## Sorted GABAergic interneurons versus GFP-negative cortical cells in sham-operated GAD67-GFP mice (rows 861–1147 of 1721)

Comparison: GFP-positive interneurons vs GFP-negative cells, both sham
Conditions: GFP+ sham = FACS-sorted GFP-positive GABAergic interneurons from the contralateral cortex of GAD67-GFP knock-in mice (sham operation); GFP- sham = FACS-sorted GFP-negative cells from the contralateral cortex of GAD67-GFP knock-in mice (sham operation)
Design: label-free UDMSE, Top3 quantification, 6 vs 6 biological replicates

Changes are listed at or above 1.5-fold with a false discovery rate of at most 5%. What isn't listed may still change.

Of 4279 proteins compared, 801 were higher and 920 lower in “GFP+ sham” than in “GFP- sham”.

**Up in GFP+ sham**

| gene | protein | fold | replicates agreeing |
| --- | --- | --- | --- |
| Dcaf1 | DDB1- and CUL4-associated factor 1 | 2.1× | 4/4 |
| Lrrcc1 | Leucine-rich repeat and coiled-coil domain-containing protein 1 | 2.1× | 6/6 |
| Nol8 | Nucleolar protein 8 | 2.1× | 6/6 |
| Pabpn1 | Polyadenylate-binding protein 2 | 2.1× | 6/6 |
| Sh3gl2 | Endophilin-A1 | 2.1× | 6/6 |
| Sv2a | Synaptic vesicle glycoprotein 2A | 2.1× | 6/6 |
| Fubp1 | Far upstream element-binding protein 1 | 2.1× | 6/6 |
| Tenm1 | Teneurin-1 | 2× | 6/6 |
| Abca1 | Phospholipid-transporting ATPase ABCA1 | 2× | 6/6 |
| Rcor1 | REST corepressor 1 | 2× | 6/6 |
| Mrps7 | Small ribosomal subunit protein uS7m | 2× | 5/6 |
| Mcm6 | DNA replication licensing factor MCM6 | 2× | 6/6 |
| Nup98 | Nuclear pore complex protein Nup98-Nup96 | 2× | 6/6 |
| Tmed5 | Transmembrane emp24 domain-containing protein 5 | 2× | 6/6 |
| Ctnna2 | Catenin alpha-2 | 2× | 6/6 |
| Psip1 | PC4 and SFRS1-interacting protein | 2× | 6/6 |
| Dctn1 | Dynactin subunit 1 | 2× | 6/6 |
| Gucy2f | Retinal guanylyl cyclase 2 | 2× | 6/6 |
| Eif2d | Eukaryotic translation initiation factor 2D | 2× | 6/6 |
| Ccdc88a | Girdin | 2× | 6/6 |
| Luc7l | Putative RNA-binding protein Luc7-like 1 | 2× | 6/6 |
| Rps2 | Small ribosomal subunit protein uS5 | 2× | 6/6 |
| Txndc9 | Thioredoxin domain-containing protein 9 | 2× | 3/3 |
| Dlgap4 | Disks large-associated protein 4 | 2× | 6/6 |
| Mospd2 | Motile sperm domain-containing protein 2 | 2× | 5/5 |
| Ppp1cb | Serine/threonine-protein phosphatase PP1-beta catalytic subunit | 2× | 6/6 |
| Elp2 | Elongator complex protein 2 | 2× | 6/6 |
| Sfn | 14-3-3 protein sigma | 2× | 6/6 |
| Slc25a12 | Electrogenic aspartate/glutamate antiporter SLC25A12, mitochondrial | 2× | 6/6 |
| Pkd1l1 | Polycystin-1-like protein 1 | 2× | 6/6 |
| Zfp37 | Zinc finger protein 37 | 2× | 6/6 |
| Atp2a1 | Sarcoplasmic/endoplasmic reticulum calcium ATPase 1 | 2× | 6/6 |
| Ctsh | Pro-cathepsin H | 2× | 6/6 |
| Grpel1 | GrpE protein homolog 1, mitochondrial | 2× | 5/6 |
| Irf2bpl | Probable E3 ubiquitin-protein ligase IRF2BPL | 2× | 6/6 |
| Tial1 | Nucleolysin TIAR | 2× | 6/6 |
| Kntc1 | Kinetochore-associated protein 1 | 2× | 6/6 |
| Ccar2 | Cell cycle and apoptosis regulator protein 2 | 2× | 6/6 |
| Cstf2 | Cleavage stimulation factor subunit 2 | 2× | 6/6 |
| Vps11 | Vacuolar protein sorting-associated protein 11 homolog | 2× | 6/6 |
| Rbm7 | RNA-binding protein 7 | 2× | 6/6 |
| Pdxk | Pyridoxal kinase | 2× | 4/4 |
| Srrm2 | Serine/arginine repetitive matrix protein 2 | 2× | 5/5 |
| Wdr5 | WD repeat-containing protein 5 | 2× | 6/6 |
| Nlrp4f | NACHT, LRR and PYD domains-containing protein 4F | 2× | 6/6 |
| Praf2 | PRA1 family protein 2 | 2× | 5/6 |
| Rbm12b2 | RNA-binding protein 12B-B | 2× | 6/6 |
| Nlrx1 | NLR family member X1 | 2× | 6/6 |
| Nhp2 | H/ACA ribonucleoprotein complex subunit 2 | 2× | 5/6 |
| Ehmt2 | Histone-lysine N-methyltransferase EHMT2 | 2× | 6/6 |
| Fyco1 | FYVE and coiled-coil domain-containing protein 1 | 2× | 4/4 |
| Iqgap2 | Ras GTPase-activating-like protein IQGAP2 | 2× | 6/6 |
| Helz2 | 3'-5' exoribonuclease HELZ2 | 2× | 6/6 |
| Gipc1 | PDZ domain-containing protein GIPC1 | 1.9× | 6/6 |
| Ddx50 | ATP-dependent RNA helicase DDX50 | 1.9× | 6/6 |
| Las1l | Ribosomal biogenesis protein LAS1L | 1.9× | 6/6 |
| Ilkap | Integrin-linked kinase-associated serine/threonine phosphatase 2C | 1.9× | 6/6 |
| Arhgap12 | Rho GTPase-activating protein 12 | 1.9× | 5/6 |
| Cdk2 | Cyclin-dependent kinase 2 | 1.9× | 4/4 |
| Dnajb7 | DnaJ homolog subfamily B member 7 | 1.9× | 6/6 |
| Gdap1l1 | Ganglioside-induced differentiation-associated protein 1-like 1 | 1.9× | 5/6 |
| Zc3hc1 | Zinc finger C3HC-type protein 1 | 1.9× | 6/6 |
| Mak16 | Protein MAK16 homolog | 1.9× | 4/4 |
| Sarm1 | NAD(+) hydrolase SARM1 | 1.9× | 6/6 |
| Aldh1a2 | Retinal dehydrogenase 2 | 1.9× | 6/6 |
| Tubb2a | Tubulin beta-2A chain | 1.9× | 6/6 |
| Rhoq | Rho-related GTP-binding protein RhoQ | 1.9× | 6/6 |
| Sephs1 | Selenide, water dikinase 1 | 1.9× | 6/6 |
| Cnnm4 | Metal transporter CNNM4 | 1.9× | 6/6 |
| Kcnma1 | Calcium-activated potassium channel subunit alpha-1 | 1.9× | 4/4 |
| Cul4b | Cullin-4B | 1.9× | 6/6 |
| Pafah1b3 | Platelet-activating factor acetylhydrolase IB subunit alpha1 | 1.9× | 6/6 |
| Kif13a | Kinesin-like protein KIF13A | 1.9× | 6/6 |
| Rbmx | RNA-binding motif protein, X chromosome | 1.9× | 6/6 |
| Tom1l2 | TOM1-like protein 2 | 1.9× | 6/6 |
| Pklr | Pyruvate kinase PKLR | 1.9× | 6/6 |
| Gtf3c2 | General transcription factor 3C polypeptide 2 | 1.9× | 6/6 |
| Trim28 | Transcription intermediary factor 1-beta | 1.9× | 6/6 |
| Med23 | Mediator of RNA polymerase II transcription subunit 23 | 1.9× | 5/5 |
| Ehd3 | EH domain-containing protein 3 | 1.9× | 6/6 |
| Rps24 | Small ribosomal subunit protein eS24 | 1.9× | 5/6 |
| Myh4 | Myosin-4 | 1.9× | 5/6 |
| Card11 | Caspase recruitment domain-containing protein 11 | 1.9× | 6/6 |
| Trim2 | Tripartite motif-containing protein 2 | 1.9× | 6/6 |
| RTRAF | RNA transcription, translation and transport factor protein | 1.9× | 6/6 |
| Xab2 | Pre-mRNA-splicing factor SYF1 | 1.9× | 6/6 |
| Opa1 | Dynamin-like GTPase OPA1, mitochondrial | 1.9× | 6/6 |
| Acaa1a | 3-ketoacyl-CoA thiolase A, peroxisomal | 1.9× | 6/6 |
| Dapk1 | Death-associated protein kinase 1 | 1.9× | 6/6 |
| Tcf12 | Transcription factor 12 | 1.9× | 6/6 |
| Thbs1 | Thrombospondin-1 | 1.9× | 6/6 |
| Cope | Coatomer subunit epsilon | 1.9× | 5/6 |
| Zfr | Zinc finger RNA-binding protein | 1.9× | 5/6 |
| Eno3 | Beta-enolase | 1.9× | 6/6 |
| Ehbp1 | EH domain-binding protein 1 | 1.9× | 6/6 |
| Usb1 | U6 snRNA phosphodiesterase 1 | 1.9× | 3/3 |
| Ercc6l | DNA excision repair protein ERCC-6-like | 1.9× | 5/6 |
| Cybc1 | Cytochrome b-245 chaperone 1 | 1.9× | 6/6 |
| Sgta | Small glutamine-rich tetratricopeptide repeat-containing protein alpha | 1.9× | 6/6 |
| Eif6 | Eukaryotic translation initiation factor 6 | 1.9× | 6/6 |
| Q9CWU4 | UPF0690 protein C1orf52 homolog | 1.9× | 5/5 |
| Ankrd17 | Ankyrin repeat domain-containing protein 17 | 1.9× | 6/6 |
| Rbm4 | RNA-binding protein 4 | 1.9× | 6/6 |
| Bicd2 | Protein bicaudal D homolog 2 | 1.9× | 6/6 |
| Zbtb45 | Zinc finger and BTB domain-containing protein 45 | 1.9× | 5/5 |
| Tomm20 | Mitochondrial import receptor subunit TOM20 homolog | 1.9× | 5/5 |
| Pnn | Pinin | 1.9× | 6/6 |
| Actbl2 | Beta-actin-like protein 2 | 1.9× | 6/6 |
| Arhgef40 | Rho guanine nucleotide exchange factor 40 | 1.9× | 4/4 |
| Hsph1 | Heat shock protein 105 kDa | 1.9× | 6/6 |
| Ptbp2 | Polypyrimidine tract-binding protein 2 | 1.9× | 6/6 |
| Map4k4 | Mitogen-activated protein kinase kinase kinase kinase 4 | 1.9× | 6/6 |
| Pgap1 | GPI inositol-deacylase | 1.9× | 6/6 |
| Ubap2 | Ubiquitin-associated protein 2 | 1.9× | 6/6 |
| Abcd3 | ATP-binding cassette sub-family D member 3 | 1.9× | 6/6 |
| Trpc7 | Short transient receptor potential channel 7 | 1.8× | 6/6 |
| Ralgapb | Ral GTPase-activating protein subunit beta | 1.8× | 3/3 |
| Slc4a8 | Electroneutral sodium bicarbonate exchanger 1 | 1.8× | 2/2 |
| Smndc1 | Survival of motor neuron-related-splicing factor 30 | 1.8× | 6/6 |
| Slc35b2 | Adenosine 3'-phospho 5'-phosphosulfate transporter 1 | 1.8× | 6/6 |
| Hspg2 | Basement membrane-specific heparan sulfate proteoglycan core protein | 1.8× | 6/6 |
| Psmb5 | Proteasome subunit beta type-5 | 1.8× | 6/6 |
| Myl2 | Myosin regulatory light chain 2, ventricular/cardiac muscle isoform | 1.8× | 6/6 |
| Smarca4 | SWI/SNF-related matrix-associated actin-dependent regulator of chromatin subfamily A member 4 | 1.8× | 6/6 |
| Zranb3 | DNA annealing helicase and endonuclease ZRANB3 | 1.8× | 4/4 |
| U2af1 | Splicing factor U2AF 35 kDa subunit | 1.8× | 6/6 |
| Atm | Serine-protein kinase ATM | 1.8× | 6/6 |
| Bcl11a | BCL11 transcription factor A | 1.8× | 6/6 |
| Cnot3 | CCR4-NOT transcription complex subunit 3 | 1.8× | 6/6 |
| Csmd3 | CUB and sushi domain-containing protein 3 | 1.8× | 6/6 |
| Ddx19a | ATP-dependent RNA helicase DDX19A | 1.8× | 6/6 |
| Anapc2 | Anaphase-promoting complex subunit 2 | 1.8× | 5/6 |
| Acot4 | Peroxisomal succinyl-coenzyme A thioesterase | 1.8× | 6/6 |
| Hectd2 | Probable E3 ubiquitin-protein ligase HECTD2 | 1.8× | 3/3 |
| Flot2 | Flotillin-2 | 1.8× | 5/5 |
| Rpa2 | Replication protein A 32 kDa subunit | 1.8× | 6/6 |
| Pef1 | Peflin | 1.8× | 6/6 |
| Fnbp1 | Formin-binding protein 1 | 1.8× | 6/6 |
| Frem2 | FRAS1-related extracellular matrix protein 2 | 1.8× | 5/6 |
| Galnt7 | N-acetylgalactosaminyltransferase 7 | 1.8× | 6/6 |
| H2bc26 | Histone H2B type 3-B | 1.8× | 6/6 |
| Alpk2 | Alpha-protein kinase 2 | 1.8× | 6/6 |
| Diaph2 | Protein diaphanous homolog 2 | 1.8× | 5/5 |
| Ccdc66 | Coiled-coil domain-containing protein 66 | 1.8× | 4/4 |

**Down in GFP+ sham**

| gene | protein name | fold | replicates agreeing |
| --- | --- | --- | --- |
| Ube2j1 | Ubiquitin-conjugating enzyme E2 J1 | 2.3× | 5/5 |
| Hadh | Hydroxyacyl-coenzyme A dehydrogenase, mitochondrial | 2.3× | 6/6 |
| Arhgap21 | Rho GTPase-activating protein 21 | 2.3× | 4/4 |
| Cpne8 | Copine-8 | 2.3× | 5/5 |
| Nek7 | Serine/threonine-protein kinase Nek7 | 2.3× | 5/5 |
| Lta4h | Leukotriene A-4 hydrolase | 2.3× | 6/6 |
| Galnt17 | Polypeptide N-acetylgalactosaminyltransferase 17 | 2.3× | 3/3 |
| Kdm5c | Lysine-specific demethylase 5C | 2.3× | 5/5 |
| Aldh2 | Aldehyde dehydrogenase, mitochondrial | 2.3× | 6/6 |
| Dock9 | Dedicator of cytokinesis protein 9 | 2.3× | 6/6 |
| Vdac2 | Non-selective voltage-gated ion channel VDAC2 | 2.3× | 6/6 |
| Abhd3 | Phospholipase ABHD3 | 2.3× | 5/5 |
| Abcb1b | ATP-dependent translocase ABCB1 | 2.3× | 6/6 |
| Pxn | Paxillin | 2.3× | 5/5 |
| Ldhb | L-lactate dehydrogenase B chain | 2.3× | 6/6 |
| Rnh1 | Ribonuclease inhibitor | 2.3× | 6/6 |
| Mylk | Myosin light chain kinase, smooth muscle | 2.3× | 5/6 |
| Tjp2 | Tight junction protein 2 | 2.3× | 4/4 |
| Cyb5r3 | NADH-cytochrome b5 reductase 3 | 2.3× | 6/6 |
| Ppp1r21 | Protein phosphatase 1 regulatory subunit 21 | 2.3× | 6/6 |
| H2-D1 | H-2 class I histocompatibility antigen, D-B alpha chain | 2.3× | 4/4 |
| Ubl4a | Ubiquitin-like protein 4A | 2.3× | 6/6 |
| Lrp1b | Low-density lipoprotein receptor-related protein 1B | 2.2× | 2/2 |
| Agpat3 | 1-acyl-sn-glycerol-3-phosphate acyltransferase gamma | 2.2× | 6/6 |
| Mroh2b | Maestro heat-like repeat-containing protein family member 2B | 2.2× | 5/5 |
| Trappc2l | Trafficking protein particle complex subunit 2-like protein | 2.2× | 6/6 |
| Samm50 | Sorting and assembly machinery component 50 homolog | 2.2× | 6/6 |
| Hspa12b | Heat shock 70 kDa protein 12B | 2.2× | 6/6 |
| Rab43 | Ras-related protein Rab-43 | 2.2× | 2/2 |
| Pnkp | Bifunctional polynucleotide phosphatase/kinase | 2.2× | 6/6 |
| Marf1 | Meiosis regulator and mRNA stability factor 1 | 2.2× | 6/6 |
| Crat | Carnitine O-acetyltransferase | 2.2× | 5/5 |
| Coro7 | Coronin-7 | 2.2× | 6/6 |
| Kctd16 | BTB/POZ domain-containing protein KCTD16 | 2.2× | 6/6 |
| Irf2bp2 | Interferon regulatory factor 2-binding protein 2 | 2.2× | 6/6 |
| Pdzrn3 | E3 ubiquitin-protein ligase PDZRN3 | 2.2× | 3/3 |
| Map2k1 | Dual specificity mitogen-activated protein kinase kinase 1 | 2.2× | 6/6 |
| Gpi | Glucose-6-phosphate isomerase | 2.2× | 6/6 |
| Atr | Serine/threonine-protein kinase ATR | 2.2× | 6/6 |
| Gss | Glutathione synthetase | 2.2× | 3/3 |
| Des | Desmin | 2.2× | 6/6 |
| Arpc5 | Actin-related protein 2/3 complex subunit 5 | 2.2× | 6/6 |
| Aqr | RNA helicase aquarius | 2.2× | 4/4 |
| Cars1 | Cysteine--tRNA ligase, cytoplasmic | 2.2× | 6/6 |
| Atp6v1d | V-type proton ATPase subunit D | 2.2× | 6/6 |
| Tmem131 | Transmembrane protein 131 | 2.2× | 6/6 |
| Ublcp1 | Ubiquitin-like domain-containing CTD phosphatase 1 | 2.2× | 3/3 |
| Tagln2 | Transgelin-2 | 2.2× | 6/6 |
| Pdcd6ip | Programmed cell death 6-interacting protein | 2.2× | 6/6 |
| Clic4 | Chloride intracellular channel protein 4 | 2.2× | 6/6 |
| Ech1 | Delta(3,5)-Delta(2,4)-dienoyl-CoA isomerase, mitochondrial | 2.2× | 6/6 |
| Arl3 | ADP-ribosylation factor-like protein 3 | 2.2× | 6/6 |
| Gspt2 | Eukaryotic peptide chain release factor GTP-binding subunit ERF3B | 2.2× | 6/6 |
| Tpi1 | Triosephosphate isomerase | 2.2× | 6/6 |
| Apex1 | DNA repair nuclease/redox regulator APEX1 | 2.2× | 6/6 |
| Tomm70 | Mitochondrial import receptor subunit TOM70 | 2.2× | 6/6 |
| Slc6a1 | Sodium- and chloride-dependent GABA transporter 1 | 2.2× | 6/6 |
| Tpm2 | Tropomyosin beta chain | 2.2× | 6/6 |
| Fech | Ferrochelatase, mitochondrial | 2.1× | 5/5 |
| Ufl1 | E3 UFM1-protein ligase 1 | 2.1× | 6/6 |
| Cyrib | CYFIP-related Rac1 interactor B | 2.1× | 6/6 |
| Cep162 | Centrosomal protein of 162 kDa | 2.1× | 4/5 |
| Cnnm1 | Metal transporter CNNM1 | 2.1× | 6/6 |
| Rrbp1 | Ribosome-binding protein 1 | 2.1× | 6/6 |
| Kank3 | KN motif and ankyrin repeat domain-containing protein 3 | 2.1× | 4/4 |
| Slc25a5 | ADP/ATP translocase 2 | 2.1× | 6/6 |
| Gfap | Glial fibrillary acidic protein | 2.1× | 5/6 |
| Ado | 2-aminoethanethiol dioxygenase | 2.1× | 6/6 |
| Scamp2 | Secretory carrier-associated membrane protein 2 | 2.1× | 6/6 |
| Stxbp3 | Syntaxin-binding protein 3 | 2.1× | 5/5 |
| Tmem109 | Voltage-gated monoatomic cation channel TMEM109 | 2.1× | 6/6 |
| Qdpr | Dihydropteridine reductase | 2.1× | 6/6 |
| Vdac1 | Non-selective voltage-gated ion channel VDAC1 | 2.1× | 6/6 |
| Pkm | Pyruvate kinase PKM | 2.1× | 6/6 |
| Smarca2 | SWI/SNF-related matrix-associated actin-dependent regulator of chromatin subfamily A member 2 | 2.1× | 6/6 |
| Rps6ka5 | Ribosomal protein S6 kinase alpha-5 | 2.1× | 5/5 |
| Ppif | Peptidyl-prolyl cis-trans isomerase F, mitochondrial | 2.1× | 6/6 |
| Rab3c | Ras-related protein Rab-3C | 2.1× | 4/5 |
| Comtd1 | Catechol O-methyltransferase domain-containing protein 1 | 2.1× | 5/5 |
| Actr3 | Actin-related protein 3 | 2.1× | 6/6 |
| Adar | Double-stranded RNA-specific adenosine deaminase | 2.1× | 6/6 |
| Farp1 | FERM, ARHGEF and pleckstrin domain-containing protein 1 | 2.1× | 5/5 |
| Anapc4 | Anaphase-promoting complex subunit 4 | 2.1× | 4/4 |
| Sphkap | A-kinase anchor protein SPHKAP | 2.1× | 5/6 |
| Plod1 | Procollagen-lysine,2-oxoglutarate 5-dioxygenase 1 | 2.1× | 2/2 |
| Dnajc3 | DnaJ homolog subfamily C member 3 | 2.1× | 6/6 |
| Lsm3 | U6 snRNA-associated Sm-like protein LSm3 | 2.1× | 6/6 |
| Enoph1 | Enolase-phosphatase E1 | 2.1× | 6/6 |
| Rps27 | Small ribosomal subunit protein eS27 | 2.1× | 6/6 |
| Rp1l1 | Retinitis pigmentosa 1-like 1 protein | 2.1× | 6/6 |
| Nr3c1 | Glucocorticoid receptor | 2.1× | 6/6 |
| G6pd2 | Glucose-6-phosphate 1-dehydrogenase 2 | 2.1× | 6/6 |
| Magoh | Protein mago nashi homolog | 2.1× | 5/6 |
| Lrrc9 | Leucine-rich repeat-containing protein 9 | 2.1× | 6/6 |
| Col12a1 | Collagen alpha-1(XII) chain | 2.1× | 5/5 |
| Kpna1 | Importin subunit alpha-5 | 2.1× | 5/5 |
| Prxl2a | Peroxiredoxin-like 2A | 2× | 6/6 |
| Prps2 | Ribose-phosphate pyrophosphokinase 2 | 2× | 6/6 |
| Rp1 | Oxygen-regulated protein 1 | 2× | 6/6 |
| Fam162a | Protein FAM162A | 2× | 6/6 |
| Spart | Spartin | 2× | 5/5 |
| Soat1 | Sterol O-acyltransferase 1 | 2× | 5/5 |
| Wnk1 | Serine/threonine-protein kinase WNK1 | 2× | 5/5 |
| Adap2 | Arf-GAP with dual PH domain-containing protein 2 | 2× | 5/5 |
| Abcd1 | ATP-binding cassette sub-family D member 1 | 2× | 3/3 |
| Hspa5 | Endoplasmic reticulum chaperone BiP | 2× | 6/6 |
| Gaa | Lysosomal alpha-glucosidase | 2× | 5/5 |
| Diaph3 | Protein diaphanous homolog 3 | 2× | 5/5 |
| Prkar2a | cAMP-dependent protein kinase type II-alpha regulatory subunit | 2× | 6/6 |
| Rnf213 | E3 ubiquitin-protein ligase RNF213 | 2× | 6/6 |
| Psap | Prosaposin | 2× | 6/6 |
| Uba2 | SUMO-activating enzyme subunit 2 | 2× | 5/6 |
| Trpv3 | Transient receptor potential cation channel subfamily V member 3 | 2× | 2/2 |
| Rap1b | Ras-related protein Rap-1b | 2× | 6/6 |
| Trmt2a | tRNA (uracil-5-)-methyltransferase homolog A | 2× | 6/6 |
| Stat1 | Signal transducer and activator of transcription 1 | 2× | 3/3 |
| Tmed2 | Transmembrane emp24 domain-containing protein 2 | 2× | 6/6 |
| Igsf10 | Immunoglobulin superfamily member 10 | 2× | 6/6 |
| Hck | Tyrosine-protein kinase HCK | 2× | 5/6 |
| Atp7a | Copper-transporting ATPase 1 | 2× | 3/3 |
| Phgdh | D-3-phosphoglycerate dehydrogenase | 2× | 6/6 |
| Cyb5a | Cytochrome b5 | 2× | 6/6 |
| Ubqln1 | Ubiquilin-1 | 2× | 6/6 |
| Sf3b5 | Splicing factor 3B subunit 5 | 2× | 3/3 |
| Eif3a | Eukaryotic translation initiation factor 3 subunit A | 2× | 6/6 |
| Mib1 | E3 ubiquitin-protein ligase MIB1 | 2× | 3/3 |
| Mtarc2 | Mitochondrial amidoxime reducing component 2 | 2× | 6/6 |
| Rras2 | Ras-related protein R-Ras2 | 2× | 6/6 |
| Hmmr | Hyaluronan mediated motility receptor | 2× | 4/4 |
| Ccdc22 | Coiled-coil domain-containing protein 22 | 2× | 5/5 |
| Pgam1 | Phosphoglycerate mutase 1 | 2× | 6/6 |
| Virma | Protein virilizer homolog | 2× | 6/6 |
| Dpp7 | Dipeptidyl peptidase 2 | 2× | 6/6 |
| Ncor1 | Nuclear receptor corepressor 1 | 2× | 5/6 |
| Sfxn1 | Sideroflexin-1 | 2× | 6/6 |
| Gfer | FAD-linked sulfhydryl oxidase ALR | 2× | 6/6 |
| Sdf4 | 45 kDa calcium-binding protein | 2× | 6/6 |
| Myl10 | Myosin regulatory light chain 10 | 2× | 6/6 |
| Prdx5 | Peroxiredoxin-5, mitochondrial | 2× | 6/6 |
| Pdcd6 | Programmed cell death protein 6 | 2× | 6/6 |
| Peak1 | Inactive tyrosine-protein kinase PEAK1 | 2× | 6/6 |
| Ifih1 | Interferon-induced helicase C domain-containing protein 1 | 2× | 5/5 |
| Tmem278 | Transmembrane protein 278 | 2× | 3/3 |